Title: Cytochrome c4 (cc) in Pseudomonas putida

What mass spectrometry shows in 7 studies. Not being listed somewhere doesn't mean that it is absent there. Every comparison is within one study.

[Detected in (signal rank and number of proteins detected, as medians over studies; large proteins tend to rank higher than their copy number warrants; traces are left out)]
• cultured cells [rank 680 of 2300 (6 studies, 160 to 1200)]

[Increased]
• CRISPRi PP_0368+PP_0528+PP_0812 vs control strain — Pseudomonas putida KT2440 CRISPRi strains engineered for isoprenol production — 2.1× (n=3)
• CRISPRi PP_0368+PP_0812+PP_0814 vs control strain — Pseudomonas putida KT2440 CRISPRi strains engineered for isoprenol production — 2.2× (n=3)
• CRISPRi PP_0812+PP_0813+PP_4189 vs control strain — Pseudomonas putida KT2440 CRISPRi strains engineered for isoprenol production — 2.1× (n=3)
• CRISPRi PP_0812+PP_0813 vs control strain — Pseudomonas putida KT2440 CRISPRi strains engineered for isoprenol production — 2.5× (n=3); this study has 2 more such comparisons

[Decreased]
• p-coumarate added to D-alanine and L-malate vs D-alanine and L-malate alone — engineered Pseudomonas putida KT2440 strain grown in M9 minimal medium — 1.7× (n=3)
• isoprenol vs no isoprenol — Pseudomonas putida KT2440 strain HGL0496 cultured in M9 glucose medium — 5.9× (n=3)
• isoprenol vs no isoprenol — Pseudomonas putida KT2440 strain HGL0500 cultured in M9 glucose medium — 4.6× (n=3)
• isoprenol vs no isoprenol — Pseudomonas putida KT2440 strain HGL0638 cultured in M9 glucose medium — 8.7× (n=3)